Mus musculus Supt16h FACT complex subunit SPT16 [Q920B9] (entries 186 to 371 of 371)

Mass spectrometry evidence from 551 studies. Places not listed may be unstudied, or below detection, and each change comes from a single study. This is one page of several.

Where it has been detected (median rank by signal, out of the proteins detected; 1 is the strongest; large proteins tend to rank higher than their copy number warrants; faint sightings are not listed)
- visceral adipose tissue  rank 1700 of 6300 (2 studies, 1600 to 1900)
- colon absorptive progenitor cells  rank 890 of 1600 (1 study)
- peritoneal macrophages  rank 1900 of 6800 (1 study)
- diaphragm  rank 1800 of 6100 (1 study)
- abscess interface (Mus musculus with Staphylococcus aureus)  rank 1100 of 2200 (1 study)
- bone marrow-derived dendritic cells  rank 1200 of 2900 (2 studies, 1100 to 1300)
- calvaria  rank 1600 of 4600 (1 study)
- heart left ventricle  rank 1700 of 5100 (1 study)
- gonadal adipose tissue  rank 1900 of 6400 (1 study)
- cerebellum  rank 1800 of 6300 (6 studies, 1100 to 2200)
- dorsal root ganglion  rank 2100 of 7900 (3 studies, 1600 to 3200)
- jejunum  rank 1700 of 5400 (3 studies, 1100 to 1900)
- C2C12 myoblasts  rank 960 of 1700 (1 study)
- NCU10K cells  rank 1400 of 3600 (1 study)
- kidney abscess (Mus musculus with Staphylococcus aureus)  rank 1100 of 2100 (1 study)
- hepatocytes  rank 2000 of 7100 (2 studies, 1300 to 2700)
- nucleus pulposus  rank 1600 of 4300 (1 study)
- bone marrow-derived dendritic cells (Mus musculus with Murine coronavirus)  rank 1200 of 2600 (1 study)
- pericytes  rank 1700 of 5000 (1 study)
- bone marrow  rank 1200 of 2600 (3 studies, 610 to 1400)
- olfactory bulb  rank 1700 of 5200 (2 studies, 1600 to 1900)
- sciatic nerve  rank 2000 of 6700 (4 studies, 1600 to 3700)
- 3T3-L1 adipocytes  rank 1300 of 3000 (1 study)
- cecum  rank 1600 of 4200 (1 study)
- C2C12 myotubes  rank 1500 of 3800 (3 studies, 1400 to 1800)
- reprogrammed hepatocytes  rank 1500 of 3800 (1 study)
- cultured microglia  rank 2100 of 7000 (1 study)
- EpH4 cells  rank 1100 of 1800 (1 study)
- glomerulus  rank 1800 of 5100 (4 studies, 1300 to 2300)
- lymph node fibroblastic reticular cells  rank 1300 of 2800 (1 study)
- lung  rank 2000 of 5700 (13 studies, middle half 1500 to 2300)
- ear dermis  rank 1200 of 2000 (1 study)
- oocytes and preimplantation embryos  rank 1400 of 2600 (1 study)
- colon enterocytes  rank 1000 of 1500 (1 study)
- back skin dermis  rank 1200 of 1900 (1 study)
- monocytic MDSCs  rank 1200 of 1900 (1 study)
- forearm bone  rank 2200 of 6400 (1 study)
- pelvis  rank 2200 of 6100 (1 study)
- gonadal white adipocytes  rank 2400 of 7600 (1 study)
- pancreas  rank 2400 of 7400 (2 studies, 2300 to 2500)
- retina  rank 1500 of 3100 (15 studies, middle half 1200 to 2200)
- mast cells  rank 2300 of 6600 (1 study)
- subcutaneous white adipose tissue  rank 2300 of 7100 (2 studies, 1900 to 2800)
- submandibular gland  rank 1800 of 3900 (1 study)
- intestinal epithelial cells  rank 2400 of 7300 (1 study)
- small intestine epithelium  rank 1900 of 4200 (2 studies, 1800 to 2000)
- sublingual gland  rank 1800 of 3900 (1 study)
- intestine  rank 2100 of 5100 (2 studies, 1200 to 3000)
- femur  rank 2300 of 6200 (1 study)
- colon  rank 1800 of 3700 (8 studies, middle half 1500 to 2300)
- Hoxb8-derived neutrophils  rank 1900 of 3900 (1 study)
- brain  rank 2300 of 6000 (21 studies, middle half 1900 to 2900)
- kidney  rank 2300 of 6000 (11 studies, middle half 1900 to 2900)
- liver  rank 2300 of 5400 (51 studies, middle half 1700 to 2700)
- hippocampal neurons  rank 2700 of 7300 (2 studies, 2500 to 2900)
- aortic root  rank 1600 of 2400 (1 study)
- calvarial osteoblasts  rank 2200 of 4800 (1 study)
- heart  rank 2300 of 4900 (11 studies, middle half 2000 to 3000)
- cardiomyocytes  rank 2500 of 5800 (2 studies, 1900 to 3100)
- RAW264.7 cells (Mus musculus with Streptococcus suis)  rank 1700 of 2800 (1 study)
- adipose tissue  rank 2700 of 6500 (1 study)
- epididymal white adipose tissue  rank 2600 of 6100 (2 studies, 1500 to 3700)
- prefrontal cortex  rank 2400 of 5100 (3 studies, 2300 to 2600)
- cerebral cortex  rank 2800 of 6700 (8 studies, middle half 2500 to 3400)
- liver endothelial cells  rank 2200 of 4100 (1 study)
- striatum  rank 2700 of 6100 (6 studies, 1400 to 3900)
- lens  rank 2000 of 3100 (2 studies, 1800 to 2100)
- primary hepatocytes  rank 2500 of 4900 (2 studies, 2300 to 2700)
- brown adipose tissue  rank 2800 of 6000 (5 studies, 1800 to 3200)
- hippocampus  rank 2900 of 6000 (14 studies, middle half 2300 to 3300)
- cortico-hippocampal neurons  rank 2400 of 4000 (1 study)
- brain endothelial cells  rank 2800 of 5500 (3 studies, 2200 to 2800)
- aorta  rank 2700 of 4600 (2 studies, 2300 to 3000)
- kidney tubules  rank 3100 of 6100 (2 studies, 2000 to 4100)
- hypothalamus  rank 3400 of 6700 (4 studies, 2600 to 3900)
- circle of Willis  rank 2700 of 4000 (1 study)
- skeletal muscle  rank 4000 of 7500 (2 studies, 2600 to 5400)

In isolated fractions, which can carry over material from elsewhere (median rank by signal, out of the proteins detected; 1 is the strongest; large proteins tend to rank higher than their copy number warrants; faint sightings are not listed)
- embryonic stem cells, mitotic chromosomes  rank 6 of 3100 (1 study)
- embryonic fibroblasts, chromatin gradient fraction 3  rank 31 of 990 (1 study)
- epiblast stem cells, chromatin  rank 67 of 4000 (1 study)
- early differentiated embryonic stem cells, chromatin  rank 75 of 4200 (1 study)
- embryonic fibroblasts, chromatin gradient fraction 2  rank 63 of 1900 (1 study)
- embryonic stem cells, chromatin  rank 87 of 3200 (5 studies, 40 to 470)
- embryonic fibroblasts, chromatin gradient fraction 4  rank 88 of 1900 (1 study)
- liver, pericentric heterochromatin  rank 120 of 2100 (1 study)
- brain, pericentric heterochromatin  rank 140 of 2800 (1 study)
- embryonic stem cells, nuclear extract  rank 180 of 3200 (2 studies, 110 to 240)
- SCLC cells, extracellular vesicles  rank 180 of 2300 (1 study)
- embryonic stem cells, nucleus  rank 280 of 5400 (2 studies, 210 to 350)
- leptotene/zygotene spermatocytes, chromatin  rank 160 of 1700 (1 study)
- pachytene/diplotene/diakinesis spermatocytes, chromatin  rank 290 of 2000 (1 study)
- bone marrow c-Kit+ cells, culture medium  rank 220 of 1000 (1 study)
- brain, nucleus  rank 380 of 3100 (1 study)
- embryonic stem cells, cytosol  rank 420 of 3300 (1 study)
- MIN6 cells, extracellular vesicles  rank 250 of 1100 (1 study)
- T-cell blasts, exosomes  rank 480 of 3500 (1 study)
- C2C12 cells, nucleus  rank 690 of 5800 (1 study)
- cytotoxic T cells, culture medium  rank 290 of 1000 (1 study)
- small intestinal epithelial cells, cytosol  rank 650 of 4900 (1 study)
- stem cells, chromatin  rank 600 of 4300 (1 study)
- retina outer nuclear layer, outer nuclear layer  rank 540 of 3200 (1 study)
- brown adipose tissue, mitochondria  rank 630 of 4300 (1 study)
- mesothelial cells, cytosol  rank 680 of 4200 (1 study)
- pancreatic cancer cells, culture medium  rank 570 of 2800 (1 study)
- brain endothelial cells, extracellular vesicles  rank 790 of 4900 (1 study)
- C2C12 cells, cytoplasm  rank 960 of 6900 (1 study)
- bone marrow, cytoplasm  rank 980 of 7300 (1 study)
- cerebral cortex, cytosol  rank 1100 of 8200 (1 study)
- bone marrow neutrophils, neutrophil extracellular traps (Mus musculus with SFTS virus)  rank 780 of 4200 (1 study)
- spinal cord, insoluble fraction  rank 770 of 3800 (1 study)
- cortical cultures, culture medium  rank 650 of 2500 (1 study)
- liver, nucleus  rank 770 of 2800 (1 study)
- RAW264.7 cells, phagosomes  rank 780 of 2800 (1 study)
- hippocampus, cytosol  rank 1400 of 7800 (1 study)
- cancer-associated fibroblasts, culture medium  rank 910 of 3400 (1 study)
- bone marrow neutrophils, neutrophil extracellular traps  rank 1100 of 4600 (1 study)
- retina photoreceptor segments, photoreceptor segments  rank 910 of 3000 (1 study)
- embryonic fibroblasts, membranes  rank 1000 of 3700 (1 study)
- bone marrow, membranes  rank 1800 of 8500 (1 study)
- liver, cytoplasm  rank 1600 of 6600 (1 study)
- cerebral cortex, synaptoneurosomes  rank 2300 of 8600 (1 study)

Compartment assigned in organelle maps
- chromatin  kidney, liver
- nucleus  RAW264.7 cells

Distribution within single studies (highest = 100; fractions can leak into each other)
- blastocyst 100, morula 49, 4-cell embryo 39, 8-cell embryo 33, down to 2-cell embryo 24
- intestinal crypt (Paneth cell-enriched) 100, intestinal villus 31, intestinal smooth muscle 15
- thymus 100, spleen 38, lung 6, kidney 4
- microglia 100, BV-2 cells 62, cultured microglia 28
- small intestine 100, large intestine 94, bone marrow 83, stomach 80, down to heart 42
- paw skin 100, sciatic nerve 63, dorsal root ganglion 57, dorsal spinal cord 36
- fractions of neural stem cells: nucleus 100, cytosol 33, whole 10
- fractions of 4T1 cells: small extracellular vesicles 100, blebbisomes 31, large extracellular vesicles 31, motile vesicles 21, down to 2800 g pellet 18

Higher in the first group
- trametinib plus nintedanib (7 days) vs untreated — secreted proteins in concentrated culture supernatant of mouse 9091 pancreatic cancer cells — 2.1× (n=3)
- blastocyst vs full-grown oocyte — blastocysts from C57BL/6J female x PWK/PhJ male mice, cultured in vitro from 8-cell embryos vs full-grown oocytes of C57BL/6J female mice — 2.7× (n=2)
- liver-specific Lonp1 knockout vs wild type — liver of mice — 1.5× (n=3)
- E17 vs E15.5 — polysome fraction from neocortex of CD-1 mice — 2× (n=3)
- 24 h 2D culture of primary hepatocytes vs whole liver — primary hepatocytes isolated from liver of adult male C57BL/6NTac mice and 2D-cultured vs liver of adult male C57BL/6NTac mice — 2.3× (n=8)
- Pkp2 conditional knockout vs control — right ventricle of mice — 1.6× (n=5)
- spared nerve injury vs sham surgery, 14 days after — sciatic nerve of 4-week-old male mice — 1.6× (n=6)
- zygotene vs leptotene spermatocytes — sorted male germ cells from mouse testis — 1.5× (n=3)

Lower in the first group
- 4 weeks vs 1 week of age — brain of C57BL/6J mice — 1.9× (n=9)
- day 4 neutrophils vs day 0 progenitors, control cells — neutrophils differentiated from mouse Hoxb8 cells for 4 days vs mouse Hoxb8 cell-derived progenitors, before differentiation — 2.6× (n=3)
- high-fat diet-induced obesity vs chow-fed control — inguinal white adipose tissue of adult male C57BL/6J mice — 2.1× (n=5)
- differentiated enterocyte-like state (Wnt inhibition with IWP-2) vs crypt-like state (Wnt stimulation with CHIR99021) — mini-gut organoids grown from mouse Lgr5+ intestinal stem cells in Matrigel — 1.9× (n=3)
- differentiated (Wnt inhibition, IWP-2) vs crypt-like (Wnt stimulation, CHIR99021) — mini-gut organoids grown in Matrigel from mouse Lgr5+ intestinal stem cells — 1.9× (n=3)
- 4 weeks vs 1 week of age — kidney of C57BL/6J mice — 2.4× (n=10)
- IL-4 vs untreated — cultured primary mouse mast cells — 1.5× (n=4)
- IgE and IL-4 vs untreated — cultured primary mouse mast cells — 1.7× (n=4)
- E15.5 vs E14 — neocortex lysate of CD-1 mice — 1.9× (n=3)
- valinomycin with oleic acid vs valinomycin alone — mouse NIH-3T3 fibroblasts — 2.1× (n=3)
- beta-cell Vps41 knockout vs floxed control — pancreatic islets of female mice — 1.6× (n=3)

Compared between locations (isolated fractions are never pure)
- MoVes vs small EVs — extracellular vesicles from mouse 4T1 breast cancer cells — 4.2× lower (n=3)
- MoVes vs large EVs — extracellular vesicles from mouse 4T1 breast cancer cells — 1.7× lower (n=3)
- brain capillary fraction vs whole brain lysate — Mus musculus — 2.7× higher (n=4)
- isolated brain endothelial cells vs full brain tissue — Mus musculus — 14× higher (n=4)
- cerebellum vs frontal cortex — Mus musculus — 1.8× higher (n=8)
- secretory progenitors and deep crypt secretory cells vs stem cells — Mus musculus — 1.9× lower (n=3)
- oligodendrocyte nuclei vs neuronal nuclei — Mus musculus nucleus — 2.6× higher (n=4)
- dentate gyrus granule cells vs CA pyramidal cells — Mus musculus — 2.2× higher (n=2)
- dorsal spinal cord vs dorsal root ganglia — Mus musculus — 1.5× lower (n=6)
- crypt region (Paneth cell-enriched) vs villi — laser-capture microdissected regions of mouse small intestine — 3.2× higher (n=3)
- crypt region (Paneth cell-enriched) vs smooth muscle — laser-capture microdissected regions of mouse small intestine — 5.7× higher (n=3)
- villi vs crypts, both pair-fed — Mus musculus — 1.8× lower (n=7)
- kidney vs liver, ZT4 — Mus musculus nuclear extract — 2.3× lower (n=3)
- kidney vs liver, ZT7 — Mus musculus nuclear extract — 1.9× lower (n=3)
- pericentric heterochromatin vs whole nuclei, liver — Mus musculus liver — 15× higher (n=3)
- lung vs liver, ZT7 — Mus musculus nuclear extract — 1.7× lower (n=3)
- nucleus vs whole cell input — mouse neural stem cells — 9.5× higher (n=4)
- nucleus vs cytosol — mouse neural stem cells — 2.9× higher (n=4)
- outer nuclear layer vs photoreceptor segments, in control mice — Mus musculus — 2.1× higher (n=6)
- TIS vs parental cell lysate — Mus musculus T-cell blasts — 6× lower (n=3)
- exosomes vs parental cell lysate — Mus musculus T-cell blasts — 2.5× lower (n=3)
- TIS vs parental cell lysate — Mus musculus T-cell blasts — 3.4× lower (n=3)
- thymus vs spleen — Mus musculus — 2.2× higher (n=3)

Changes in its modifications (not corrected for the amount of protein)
- S1023 phosphorylation (Q920B9): pilocarpine-induced status epilepticus vs mock treatment, both 4 h after, diazepam given to both — hippocampus of adult male C57BL/6N mice — 2.3× higher (n=4)
- S1023 phosphorylation (Q920B9): pilocarpine-induced status epilepticus vs mock treatment, both 24 h after, diazepam given to both — hippocampus of adult male C57BL/6N mice — 1.5× higher (n=4)
- S1023 phosphorylation (Q920B9): norepinephrine (30 min) vs untreated — isolated pancreatic islets of mice — 1.5× lower (n=3)
- S1026 phosphorylation (Q920B9): pilocarpine-induced status epilepticus vs mock treatment, both 4 h after, diazepam given to both — hippocampus of adult male C57BL/6N mice — 2.3× higher (n=4)
- S1026 phosphorylation (Q920B9): norepinephrine (30 min) vs untreated — isolated pancreatic islets of mice — 1.4× lower (n=3)
- S1039 phosphorylation (Q920B9): JAK2 V617F vs wild-type JAK2, both untreated — mouse Ba/F3 pro-B cells expressing JAK2 — 2.6× lower (n=4)
- S1039 phosphorylation (Q920B9): ruxolitinib and EPO vs EPO alone, wild-type JAK2 — mouse Ba/F3 pro-B cells expressing JAK2 — 2.2× lower (n=4)
- S650 phosphorylation (Q920B9): pilocarpine-induced status epilepticus vs mock treatment, both 4 h after, diazepam given to both — hippocampus of adult male C57BL/6N mice — 2.2× higher (n=4)
- S650 phosphorylation (Q920B9): pilocarpine-induced status epilepticus vs mock treatment, both 24 h after, diazepam given to both — hippocampus of adult male C57BL/6N mice — 1.3× higher (n=4)
- S979 phosphorylation (Q920B9): Ybx1 shRNA knockdown vs non-targeting shRNA — mouse Ba/F3 pro-B cells expressing JAK2 V617F — 1.7× higher (n=4)
- S982 phosphorylation (Q920B9): Ybx1 shRNA knockdown vs non-targeting shRNA — mouse Ba/F3 pro-B cells expressing JAK2 V617F — 9.1× higher (n=4)
- S986 phosphorylation (Q920B9): ruxolitinib and EPO vs EPO alone, wild-type JAK2 — mouse Ba/F3 pro-B cells expressing JAK2 — 1.6× lower (n=4)
- S986 phosphorylation (Q920B9): Ybx1 shRNA knockdown vs non-targeting shRNA — mouse Ba/F3 pro-B cells expressing JAK2 V617F — 2.3× higher (n=4)